Sus scrofa DIS3L2 (DIS3-like exonuclease 2)

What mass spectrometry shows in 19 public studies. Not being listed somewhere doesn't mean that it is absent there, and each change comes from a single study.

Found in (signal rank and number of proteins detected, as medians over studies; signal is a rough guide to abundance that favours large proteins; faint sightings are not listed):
caudate nucleus  no. 1200 of 5100 (1 study)
pituitary gland  no. 1500 of 6400 (1 study)
airway leukocytes  no. 1000 of 2400 (1 study)
endometrium  no. 1500 of 5100 (1 study)
kidney  no. 1400 of 3300 (1 study)
pancreas  no. 2100 of 6500 (2 studies, 1300 to 2800)
left ventricle  no. 2100 of 5000 (1 study)
pancreatic ductal organoids  no. 2700 of 8300 (1 study)
peripheral blood mononuclear cells  no. 1600 of 2800 (1 study)
left atrium  no. 2200 of 5200 (1 study)
granulosa cells  no. 1900 of 3700 (2 studies)
right ventricle  no. 2400 of 5000 (1 study)
cerebral cortex  no. 2200 of 4600 (1 study)
right atrium  no. 2500 of 5200 (1 study)
lung  no. 2200 of 4200 (2 studies, 1400 to 3000)
ileum  no. 2000 of 3300 (1 study)
longissimus dorsi muscle  no. 2500 of 5100 (1 study)
liver  no. 3000 of 5600 (1 study)
lung  no. 2800 of 4600 (1 study)
anterior pituitary cells  no. 3900 of 6400 (1 study)

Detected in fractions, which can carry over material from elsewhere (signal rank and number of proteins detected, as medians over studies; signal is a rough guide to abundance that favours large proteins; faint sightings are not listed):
seminal plasma, extracellular vesicles  no. 520 of 1800 (1 study)